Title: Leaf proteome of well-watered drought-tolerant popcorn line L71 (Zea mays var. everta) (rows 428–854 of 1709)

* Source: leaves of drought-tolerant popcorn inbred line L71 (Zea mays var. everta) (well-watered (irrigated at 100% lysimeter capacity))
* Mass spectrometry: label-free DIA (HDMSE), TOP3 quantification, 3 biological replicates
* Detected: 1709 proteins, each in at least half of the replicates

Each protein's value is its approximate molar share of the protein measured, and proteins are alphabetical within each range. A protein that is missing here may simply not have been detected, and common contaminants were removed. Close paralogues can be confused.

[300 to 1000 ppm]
Symbol,Name
A0A1D6PHH8,Peptidase beta subunit
A0A1X7YIG0,Uncharacterized protein
A0A1X7YIJ1,Photosystem II reaction center Psb28 protein
adh1F,Cystathionine beta synthase domain protein1
ARF,ADP-ribosylation factor
CALM,Calmodulin
CALR,Calreticulin
CAPP1,Phosphoenolpyruvate carboxylase 1
CH62,"Chaperonin CPN60-2, mitochondrial"
CYSP1,Cysteine proteinase 1
EFTS,"Elongation factor Ts, mitochondrial"
FTRC,"Ferredoxin-thioredoxin reductase catalytic chain, chloroplastic"
FTRV,"Ferredoxin-thioredoxin reductase, variable chain"
G6PI,"Glucose-6-phosphate isomerase, cytosolic"
GLG1,Glucose-1-phosphate adenylyltransferase
GLNAC,"Glutamine synthetase, chloroplastic"
HGGL1,"4-hydroxy-7-methoxy-3-oxo-3,4-dihydro-2H-1,4-benzoxazin-2-yl glucoside beta-D-glucosidase 1, chloroplastic"
HSP70,Heat shock 70 kDa protein
LOC100037812,Aldose reductase
LOC100125638,"Starch synthase, chloroplastic/amyloplastic"
LOC100191224,Proteasome subunit alpha type
LOC100191540,Glycine-rich protein
LOC100191612,60S ribosomal protein L6
LOC100191657,Isocitrate dehydrogenase
LOC100191739,Enzyme of the cupin superfamily
LOC100191947,Proteasome subunit alpha type
LOC100192522,Chitinase 1
LOC100192757,"Homogentisate 1,2-dioxygenase"
LOC100192778,60S ribosomal protein L22-2
LOC100192878,60S ribosomal protein L18
LOC100192993,OSIGBa0147B06.5 protein
LOC100193220,Putative aldehyde dehydrogenase MIS1
LOC100193258,60S ribosomal protein L27
LOC100193491,Malate dehydrogenase
LOC100193804,40S ribosomal protein S12
LOC100194053,Thylakoid lumenal protein TL20.3 chloroplastic
LOC100194089,60S ribosomal protein L17
LOC100194153,60S ribosomal protein L37a
LOC100194161,L-ascorbate peroxidase
LOC100194345,40S ribosomal protein S17-1
LOC100216780,Photosynthetic NDH subunit of subcomplex B 2 chloroplastic
LOC100216946,Guanine nucleotide-binding protein beta subunit-like protein
LOC100272363,Putative 2-oxoglutarate-dependent dioxygenase AOP1
LOC100272427,Proteasome subunit beta
LOC100272740,Proline iminopeptidase
LOC100272913,Fructose-bisphosphate aldolase
LOC100272914,Red chlorophyll catabolite reductase chloroplastic
LOC100273206,Early nodulin-like protein 9
LOC100273254,Extensin-like protein
LOC100273379,Reactive Intermediate Deaminase A chloroplastic
LOC100273447,Glutaredoxin-C5 chloroplastic
LOC100273459,Electron carrier/ electron transporter/ iron ion binding protein
LOC100273735,Glucose-6-phosphate 1-epimerase
LOC100273860,Glutaredoxin-dependent peroxiredoxin
LOC100274222,Ubiquitin receptor RAD23
LOC100274227,40S ribosomal protein S7
LOC100274265,Dihydropyrimidine dehydrogenase (NADP(+)) chloroplastic
LOC100274305,Photosynthetic NDH subunit of subcomplex B 5 chloroplastic
LOC100274311,Methylmalonate-semialdehyde dehydrogenase (CoA acylating)
LOC100274365,Pentose-5-phosphate 3-epimerase
LOC100274377,NAD(P)-bd_dom domain-containing protein
LOC100274420,Seed gene 3
LOC100274533,50S ribosomal protein L10 chloroplastic
LOC100274592,Isocitrate dehydrogenase
LOC100276033,ACT domain-containing protein ACR11
LOC100276626,DUF538 family protein
LOC100276690,60S ribosomal protein L31
LOC100278417,Thioredoxin X
LOC100278440,Thioredoxin superfamily protein
LOC100278648,Nodulin-related protein 1
LOC100279566,Subtilisin-like protease SBT1.4
LOC100279871,Fumarate hydratase
LOC100280060,Glutathione peroxidase
LOC100280179,PsbP domain-containing protein 1 chloroplastic
LOC100280324,"Succinate dehydrogenase [ubiquinone] flavoprotein subunit, mitochondrial"
LOC100280344,Agmatine deiminase
LOC100280465,Ectonucleotide pyrophosphatase/phosphodiesterase 1
LOC100280695,Thiol protease SEN102
LOC100280979,Major pollen allergen Car b 1 isoforms 1A and 1B
LOC100281242,Adenylate kinase
LOC100281254,Glyceraldehyde-3-phosphate dehydrogenase-like family protein
LOC100281315,Nascent polypeptide-associated complex alpha subunit-like protein
LOC100281514,Carboxypeptidase
LOC100281588,Purple acid phosphatase
LOC100281701,RuBisCO large subunit-binding protein subunit alpha
LOC100282116,Haloacid dehalogenase-like hydrolase domain-containing protein Sgpp
LOC100282150,Adenosylhomocysteinase
LOC100282207,2-hydroxy-3-oxopropionate reductase
LOC100282330,60S ribosomal protein L7-1
LOC100282418,60S ribosomal protein L7a
LOC100282447,Glutathione transferase
LOC100282507,Lactoylglutathione lyase / glyoxalase I family protein
LOC100282692,Tropinone reductase
LOC100282706,Proteasome subunit alpha type
LOC100282728,NAD(P)-linked oxidoreductase superfamily protein
LOC100282838,ERBB-3 BINDING PROTEIN 1
LOC100282862,"30S ribosomal protein S4, chloroplastic"
LOC100282933,Spermidine synthase 1
LOC100282970,Putative alcohol dehydrogenase superfamily protein
LOC100283021,Secretory protein
LOC100283064,Acetylglutamate kinase
LOC100283201,NAD(P)H dehydrogenase (quinone)
LOC100283310,60S ribosomal protein L11
LOC100283354,Prolyl carboxypeptidase like protein
LOC100283539,Ubiquinone biosynthesis protein
LOC100283650,Nucleoside diphosphate kinase
LOC100283777,30S ribosomal protein S1
LOC100283825,50S ribosomal protein L27 chloroplastic
LOC100283878,Actin-7
LOC100283966,Cyclase
LOC100283991,Shikimate kinase family protein
LOC100284247,Putative mitochondrial-processing peptidase subunit alpha-2 chloroplastic/mitochondrial
LOC100284304,60S ribosomal protein L9
LOC100284385,Thioredoxin M-type
LOC100284493,Acetyltransferase component of pyruvate dehydrogenase complex
LOC100284612,4-methyl-5-thiazole monophosphate biosynthesis protein
LOC100284817,Phosphoserine aminotransferase
LOC100284899,Multiple organellar RNA editing factor 9 chloroplastic
LOC100285080,PGR5
LOC100285154,3-beta hydroxysteroid dehydrogenase/isomerase
LOC100285301,Rieske domain containing protein
LOC100285843,Probable 6-phosphogluconolactonase
LOC100285883,Carboxypeptidase
LOC100285986,Proteasome subunit alpha type
LOC100286099,H(+)-exporting diphosphatase
LOC100286309,Elongation factor 1-alpha
LOC100304297,Putative plastid-lipid-associated protein 13 chloroplastic
LOC100304315,Aconitate hydratase
LOC100382075,60S ribosomal protein L4-1
LOC100382451,30S ribosomal protein S6 alpha chloroplastic
LOC100382491,Carbonic anhydrase
LOC100383193,Protein plastid transcriptionally active 16 chloroplastic
LOC100383416,Chaperone protein ClpC1 chloroplastic
LOC100384514,Dihydroxy-acid dehydratase chloroplastic
LOC100384708,Phosphoenolpyruvate carboxylase
LOC100384793,Alanine aminotransferase9
LOC100500945,Coproporphyrinogen oxidase
LOC100501361,"Triose phosphate/phosphate translocator, chloroplastic"
LOC100501386,Alanine amino transferase8
LOC103625973,Heat shock 70 kDa protein 6 chloroplastic
LOC103627333,Photosynthetic NDH subunit of lumenal location 2 chloroplastic
LOC103629584,60S acidic ribosomal protein P3
LOC103630368,Guanosine nucleotide diphosphate dissociation inhibitor
LOC103640891,Photosystem I reaction center subunit N
LOC103640914,NAD(P)H-quinone oxidoreductase subunit U chloroplastic
LOC103643355,30S ribosomal protein S5 chloroplastic
LOC103647754,Peptidylprolyl isomerase
LOC103650140,Dihydrolipoyl dehydrogenase
LOC103653580,Peptidyl-prolyl cis-trans isomerase
LOC103653801,Adenosine kinase
LOC103656044,Peptidylprolyl isomerase
LOC107303346,Phospholipase A1-Igamma1 chloroplastic
LOC109943508,Cytochrome b5
LOC541617,Mitochondrial phosphate transporter
LOC541699,"6-phosphogluconate dehydrogenase, decarboxylating"
LOC541795,Voltage-dependent anion channel protein1b
LOC541829,Glutathione transferase11
LOC541946,Glycine cleavage system P protein
LOC542177,Pyruvate kinase
LOC542360,Nucleoredoxin1
LOC542364,Alcohol dehydrogenase 2
LOC542412,Porin1
LOC542529,40S ribosomal protein S6
LOC542632,Glutathione S-transferase GST 27
LOC542726,40S ribosomal protein S13
LOC732785,PDK regulatory protein1
LOC732840,30S ribosomal protein S9 chloroplastic
MAOC,"NADP-dependent malic enzyme, chloroplastic"
NDHH,"NAD(P)H-quinone oxidoreductase subunit H, chloroplastic"
NDHK,"NAD(P)H-quinone oxidoreductase subunit K, chloroplastic"
NU5C,"NAD(P)H-quinone oxidoreductase subunit 5, chloroplastic"
PCKA,Phosphoenolpyruvate carboxykinase (ATP)
PDIL2-1,Protein disulfide-isomerase
PGMC2,"Phosphoglucomutase, cytoplasmic 2"
PP2C28,Protein phosphatase
RK16,"50S ribosomal protein L16, chloroplastic"
RK23,"50S ribosomal protein L23, chloroplastic"
RLA2B,60S acidic ribosomal protein P2B
rps7-ct,Ribosomal protein S7
RS8,40S ribosomal protein S8
SODM4,Superoxide dismutase
SPP1,Sucrose-phosphatase 1
vdac2,Outer mitochondrial membrane protein porin
ZEAMMB73_Zm00001d002000,Lipoxygenase
ZEAMMB73_Zm00001d002326,Adenosylmethionine aminotransferase1
ZEAMMB73_Zm00001d002842,Remorin family protein
ZEAMMB73_Zm00001d003717,Cysteine synthase
ZEAMMB73_Zm00001d006056,L-ascorbate peroxidase
ZEAMMB73_Zm00001d006439,ATP synthase3
ZEAMMB73_Zm00001d006663,"Chlorophyll a-b binding protein, chloroplastic"
ZEAMMB73_Zm00001d007215,26S proteasome regulatory subunit 4 homolog A
ZEAMMB73_Zm00001d007366,Haloacid dehalogenase-like hydrolase domain-containing protein
ZEAMMB73_Zm00001d007446,14-3-3-like protein
ZEAMMB73_Zm00001d007884,MD-2-related lipid recognition domain-containing protein / ML domain-containing protein
ZEAMMB73_Zm00001d008529,Aspergillus nuclease S(1)
ZEAMMB73_Zm00001d008610,Mitochondrial glycoprotein family protein
ZEAMMB73_Zm00001d008619,Triose phosphate isomerase3
ZEAMMB73_Zm00001d008993,DUF4378 domain protein
ZEAMMB73_Zm00001d009638,Ketol-acid reductoisomerase
ZEAMMB73_Zm00001d010179,Putative subtilase family protein
ZEAMMB73_Zm00001d010672,Phosphoglycerate kinase
ZEAMMB73_Zm00001d010920,S-adenosylmethionine synthase
ZEAMMB73_Zm00001d011709,S-adenosyl-L-methionine-dependent methyltransferase superfamily protein
ZEAMMB73_Zm00001d012287,DUF7148 domain-containing protein
ZEAMMB73_Zm00001d012420,Heat shock 70 kDa protein
ZEAMMB73_Zm00001d012764,Malic enzyme
ZEAMMB73_Zm00001d013086,40S ribosomal protein S18
ZEAMMB73_Zm00001d013223,Retrovirus-related Pol polyprotein LINE-1
ZEAMMB73_Zm00001d013842,Heat shock 70 kDa protein
ZEAMMB73_Zm00001d014462,40S ribosomal protein S14
ZEAMMB73_Zm00001d014673,Eucaryotic initiation factor4
ZEAMMB73_Zm00001d014816,Senescence-associated protein DIN1
ZEAMMB73_Zm00001d014919,Glycerate dehydrogenase HPR peroxisomal
ZEAMMB73_Zm00001d015852,Lipoxygenase
ZEAMMB73_Zm00001d016072,50S ribosomal protein L21 chloroplastic
ZEAMMB73_Zm00001d018090,Annexin
ZEAMMB73_Zm00001d018145,Presequence protease 2 chloroplastic/mitochondrial
ZEAMMB73_Zm00001d018161,Ferredoxin--nitrite reductase chloroplastic
ZEAMMB73_Zm00001d018412,"50S ribosomal protein L9, chloroplastic"
ZEAMMB73_Zm00001d018555,Homoserine kinase
ZEAMMB73_Zm00001d018623,Photosynthetic NDH subunit of lumenal location 3 chloroplastic
ZEAMMB73_Zm00001d018936,Ribose-5-phosphate isomerase
ZEAMMB73_Zm00001d019563,Aquaporin PIP2-1
ZEAMMB73_Zm00001d019926,Enoyl-[acyl-carrier-protein] reductase
ZEAMMB73_Zm00001d020898,Heat shock protein 90-2
ZEAMMB73_Zm00001d021050,Ribulose-phosphate 3-epimerase
ZEAMMB73_Zm00001d021445,60S ribosomal protein L14-1
ZEAMMB73_Zm00001d021518,Peptidylprolyl isomerase
ZEAMMB73_Zm00001d021615,Cathepsin B-like cysteine proteinase 3
ZEAMMB73_Zm00001d022203,FAD/NAD(P)-binding oxidoreductase family protein
ZEAMMB73_Zm00001d022457,Peroxidase
ZEAMMB73_Zm00001d023376,Aluminum-induced protein homolog1
ZEAMMB73_Zm00001d023699,Glycine cleavage system H protein
ZEAMMB73_Zm00001d023836,Lumazine-binding family protein
ZEAMMB73_Zm00001d024048,Citrulline--aspartate ligase
ZEAMMB73_Zm00001d024519,Rubredoxin family protein
ZEAMMB73_Zm00001d024633,Monodehydroascorbate reductase 5 mitochondrial
ZEAMMB73_Zm00001d024767,Aspartic proteinase A1
ZEAMMB73_Zm00001d025413,40S ribosomal protein S10-1
ZEAMMB73_Zm00001d025435,PsbP domain-containing protein 2 chloroplastic
ZEAMMB73_Zm00001d026118,Sodium/hydrogen exchanger 2
ZEAMMB73_Zm00001d026501,Glutamine synthetase
ZEAMMB73_Zm00001d027533,LysM domain-containing GPI-anchored protein 2
ZEAMMB73_Zm00001d027876,Omega-amidase chloroplastic
ZEAMMB73_Zm00001d028207,ATP synthase subunit gamma
ZEAMMB73_Zm00001d028692,Glutathione S-transferase L2 chloroplastic
ZEAMMB73_Zm00001d028810,LL-diaminopimelate aminotransferase chloroplastic
ZEAMMB73_Zm00001d028998,Hydroxyproline-rich glycoprotein family protein
ZEAMMB73_Zm00001d029173,Nascent polypeptide-associated complex alpha subunit-like protein
ZEAMMB73_Zm00001d029410,Carboxypeptidase
ZEAMMB73_Zm00001d031128,5-methyltetrahydropteroyltriglutamate--homocysteine methyltransferase 1
ZEAMMB73_Zm00001d031332,Heat shock protein 90-2
ZEAMMB73_Zm00001d031956,Ribosomal protein
ZEAMMB73_Zm00001d032605,Alpha-galactosidase
ZEAMMB73_Zm00001d033128,60S ribosomal protein L10-3
ZEAMMB73_Zm00001d034099,Ferredoxin--NADP reductase leaf isozyme 1 chloroplastic
ZEAMMB73_Zm00001d034422,40S ribosomal protein S18
ZEAMMB73_Zm00001d034691,RAN GTPase-activating protein 2
ZEAMMB73_Zm00001d034705,Uncharacterized protein
ZEAMMB73_Zm00001d035212,Chloroplast stem-loop binding protein of 41 kDa b chloroplastic
ZEAMMB73_Zm00001d036442,Peptidyl-prolyl cis-trans isomerase
ZEAMMB73_Zm00001d036664,"Phosphoglucomutase (alpha-D-glucose-1,6-bisphosphate-dependent)"
ZEAMMB73_Zm00001d036951,Glutathione transferase19
ZEAMMB73_Zm00001d036959,Elongation factor gamma1
ZEAMMB73_Zm00001d037905,Elongation factor 1-alpha
ZEAMMB73_Zm00001d037961,Malic enzyme
ZEAMMB73_Zm00001d037962,Malic enzyme
ZEAMMB73_Zm00001d038163,"Pyruvate, phosphate dikinase"
ZEAMMB73_Zm00001d038535,60S ribosomal protein L30-2
ZEAMMB73_Zm00001d038865,60S ribosomal protein L28-1
ZEAMMB73_Zm00001d039020,60S ribosomal protein L18a-2
ZEAMMB73_Zm00001d039656,NADH-cytochrome b5 reductase-like protein
ZEAMMB73_Zm00001d040704,ATP-dependent DNA helicase
ZEAMMB73_Zm00001d041756,60S ribosomal protein L6
ZEAMMB73_Zm00001d042453,Fructose-bisphosphate aldolase
ZEAMMB73_Zm00001d042540,Linoleate 9S-lipoxygenase 1
ZEAMMB73_Zm00001d042620,NAD(P)H-quinone oxidoreductase subunit N chloroplastic
ZEAMMB73_Zm00001d042870,Phospholipid:diacylglycerol acyltransferase 1
ZEAMMB73_Zm00001d043194,Phosphoglycerate kinase
ZEAMMB73_Zm00001d044211,"Phosphoglucomutase (alpha-D-glucose-1,6-bisphosphate-dependent)"
ZEAMMB73_Zm00001d044266,ATP-dependent zinc metalloprotease FTSH 4 mitochondrial
ZEAMMB73_Zm00001d044665,V-type proton ATPase subunit C
ZEAMMB73_Zm00001d045043,Putative cinnamyl alcohol dehydrogenase 1
ZEAMMB73_Zm00001d045707,ATP-dependent DNA helicase
ZEAMMB73_Zm00001d046971,Filamentation temperature-sensitive H 2A isoform 1
ZEAMMB73_Zm00001d047462,50S ribosomal protein L6 chloroplastic
ZEAMMB73_Zm00001d047494,AAA-type ATPase family protein
ZEAMMB73_Zm00001d047845,Putative O-Glycosyl hydrolase superfamily protein
ZEAMMB73_Zm00001d048158,40S ribosomal protein S3a
ZEAMMB73_Zm00001d048403,Proteasome subunit alpha type
ZEAMMB73_Zm00001d049826,Nuclear transport factor1
ZEAMMB73_Zm00001d050150,Adenylate kinase
ZEAMMB73_Zm00001d050173,Uncharacterized protein
ZEAMMB73_Zm00001d051129,Succinate--CoA ligase
ZEAMMB73_Zm00001d051203,ATP-dependent Clp protease proteolytic subunit
ZEAMMB73_Zm00001d051485,Ribulose bisphosphate carboxylase large chain
ZEAMMB73_Zm00001d052316,Ferritin

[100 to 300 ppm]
Gene name,Protein name
A0A1X7YFH5,Uncharacterized protein
A0A1X8LR70,Uncharacterized protein
ABP1,Auxin-binding protein 1
ADF3,Actin-depolymerizing factor 3
AR2,Aldo-keto reductase family 4 member C9
CATA1,Catalase isozyme 1
CYNS,Cyanate hydratase
DHE3,Glutamate dehydrogenase
G3PC3,"Glyceraldehyde-3-phosphate dehydrogenase 3, cytosolic"
hsp22,23.6 kDa heat shock protein mitochondrial
LOC100191375,Membrane-associated protein VIPP1 chloroplastic
LOC100191544,"Ferredoxin-thioredoxin reductase, variable chain"
LOC100191942,Malic enzyme
LOC100192516,60S ribosomal protein L3-1
LOC100192774,"30S ribosomal protein S4, chloroplastic"
LOC100192861,"Elongation factor Ts, mitochondrial"
LOC100193000,Triose phosphate isomerase2
LOC100193465,S-adenosyl-L-methionine-dependent methyltransferase superfamily protein
LOC100193796,Phosphoglycolate phosphatase 1A chloroplastic
LOC100193873,Putative ATP synthase 24 kDa subunit mitochondrial
LOC100193890,Non-reducing end alpha-L-arabinofuranosidase
LOC100194289,60S ribosomal protein L32
LOC100216869,40S ribosomal protein S15
LOC100217040,Isovaleryl-CoA dehydrogenase mitochondrial
LOC100217298,Aldose 1-epimerase
LOC100272318,RNA-binding protein CP33 chloroplastic
LOC100272554,Protease Do-like 8 chloroplastic
LOC100272845,Fructose-bisphosphate aldolase
LOC100272900,Malate dehydrogenase
LOC100273400,Uncharacterized protein
LOC100273404,Actin-7
LOC100273908,PGR5-like protein 1B chloroplastic
LOC100274270,Ribosomal protein L19
LOC100274448,Alpha/beta-Hydrolases superfamily protein
LOC100276026,Putative plastid-lipid-associated protein 13 chloroplastic
LOC100276346,Gut esterase 1
LOC100276619,Photosynthetic NDH subunit of subcomplex B 4 chloroplastic
LOC100276774,Heavy metal transport/detoxification superfamily protein
LOC100279085,Outer envelope protein 64 chloroplastic
LOC100279149,Alanine aminotransferase10
LOC100279573,Citrate synthase
LOC100279978,Carboxypeptidase
LOC100280478,Xylanase inhibitor protein 1
LOC100280585,Guanine nucleotide-binding protein beta subunit-like protein
LOC100280624,Dihydrolipoyllysine-residue succinyltransferase
LOC100281241,V-type proton ATPase subunit C
LOC100282145,Cp protein
LOC100282205,N-acyl-L-amino-acid amidohydrolase
LOC100282568,Adenine phosphoribosyltransferase
LOC100283007,Geranylgeranyl reductase
LOC100283301,"6,7-dimethyl-8-ribityllumazine synthase"
LOC100283376,3-isopropylmalate dehydrogenase
LOC100283397,Threonine synthase
LOC100283655,60S ribosomal protein L13a-1
LOC100283841,Obg-like ATPase 1
LOC100284630,Copper-transporting ATPase PAA1
LOC100284826,Succinate--CoA ligase
LOC100284936,Polygalacturonase inhibitor 1
LOC100285213,Heat shock 70 kDa protein 14
LOC100285485,Chalcone-flavonone isomerase family protein
LOC100286342,Proteasome subunit beta
LOC100382120,Monodehydroascorbate reductase 1 peroxisomal
LOC100383166,Plastidal glycolate/glycerate translocator 1 chloroplastic
LOC100384405,Inositol-1-monophosphatase
LOC100501719,Dihydrolipoyl dehydrogenase
LOC100502178,Fructokinase-1
LOC103625791,40S ribosomal protein S2-1
LOC103627107,Aminopeptidase
LOC103636414,4-diphosphocytidyl-2C-methyl-D-erythritol synthase
LOC103639463,Mitochondrial outer membrane protein porin 2
LOC103646146,"Elongation factor G, chloroplastic"
LOC103651256,Plasminogen activator inhibitor 1 RNA-binding protein
LOC103651370,Ubiquitin-conjugating enzyme E2 36
LOC732715,"9,10-9,10 carotenoid cleavage dioxygenase 1"
LOC732841,Mg-protoporphyrin IX chelatase
PHB1,Prohibitin
RK20,"50S ribosomal protein L20, chloroplastic"
ZEAMMB73_Zm00001d001913,Ubiquitin-conjugating enzyme E2 11
ZEAMMB73_Zm00001d004354,CBS domain-containing protein CBSX1 chloroplastic
ZEAMMB73_Zm00001d005925,Glucose-6-phosphate isomerase
ZEAMMB73_Zm00001d006085,Proteasome endopeptidase complex
ZEAMMB73_Zm00001d007383,Alpha-mannosidase
ZEAMMB73_Zm00001d010251,Guanosine nucleotide diphosphate dissociation inhibitor
ZEAMMB73_Zm00001d011713,Myosin family protein with Dil domain
ZEAMMB73_Zm00001d012966,Actin-depolymerizing factor 10
ZEAMMB73_Zm00001d013505,Proteasome subunit beta
ZEAMMB73_Zm00001d013737,Serpin-Z1
ZEAMMB73_Zm00001d016017,Protein disulfide isomerase-like 1-2
ZEAMMB73_Zm00001d016118,ATP synthase subunit 1
ZEAMMB73_Zm00001d017522,Tripeptidyl-peptidase II
ZEAMMB73_Zm00001d018629,Dirigent protein
ZEAMMB73_Zm00001d018966,Acidic endochitinase
ZEAMMB73_Zm00001d019454,PGR5-like protein 1B chloroplastic
ZEAMMB73_Zm00001d019534,Serine carboxypeptidase-like 19
ZEAMMB73_Zm00001d021764,Protein THYLAKOID FORMATION 1 chloroplastic
ZEAMMB73_Zm00001d022531,Triphosphate tunel metalloenzyme 3
ZEAMMB73_Zm00001d023379,Pyruvate kinase
ZEAMMB73_Zm00001d026277,Coproporphyrinogen oxidase
ZEAMMB73_Zm00001d027688,Proteasome subunit alpha type
ZEAMMB73_Zm00001d028102,Outer mitochondrial membrane protein porin
ZEAMMB73_Zm00001d029706,Glutathione transferase39
ZEAMMB73_Zm00001d031379,Alanine--glyoxylate aminotransferase
ZEAMMB73_Zm00001d031640,60S ribosomal protein L7a
ZEAMMB73_Zm00001d031659,Pyruvate dehydrogenase E1 component subunit beta
ZEAMMB73_Zm00001d031891,Peptidase M1 family protein
ZEAMMB73_Zm00001d033554,Succinate dehydrogenase12
ZEAMMB73_Zm00001d033596,Proteasome subunit beta
ZEAMMB73_Zm00001d034790,40S ribosomal protein S4
ZEAMMB73_Zm00001d035201,60S acidic ribosomal protein P0
ZEAMMB73_Zm00001d035925,"Phosphogluconate dehydrogenase (NADP(+)-dependent, decarboxylating)"
ZEAMMB73_Zm00001d036858,23-bisphosphoglycerate-independent phosphoglycerate mutase 1
ZEAMMB73_Zm00001d039777,Cell number regulator 8
ZEAMMB73_Zm00001d039940,Helicase protein MOM1
ZEAMMB73_Zm00001d042772,Ribosomal protein
ZEAMMB73_Zm00001d043465,50S ribosomal protein L13 chloroplastic
ZEAMMB73_Zm00001d044666,SMAD/FHA domain-containing protein
ZEAMMB73_Zm00001d046352,Elongation factor 1-gamma 3
ZEAMMB73_Zm00001d046600,Proteasome subunit beta
ZEAMMB73_Zm00001d047765,Glutathione S-transferase L2 chloroplastic
ZEAMMB73_Zm00001d048181,Chloroplast 30S ribosomal protein S10
ZEAMMB73_Zm00001d048305,40S ribosomal protein S10-1
ZEAMMB73_Zm00001d049830,Nascent polypeptide-associated complex subunit alpha-like protein 3
ZEAMMB73_Zm00001d049841,OSJNBa0063G07.3-like protein
ZEAMMB73_Zm00001d050917,Glycerophosphodiester phosphodiesterase
ZEAMMB73_Zm00001d051804,Glutamine synthetase
ZEAMMB73_Zm00001d052336,Peroxidase
ZEAMMB73_Zm00001d052689,Diadenosine tetraphosphate synthetase
ZEAMMB73_Zm00001d052855,HSP protein
ZEAMMB73_Zm00001d053196,Proline--tRNA ligase cytoplasmic
ZEAMMB73_Zm00001d053807,Hydroxymethylbilane synthase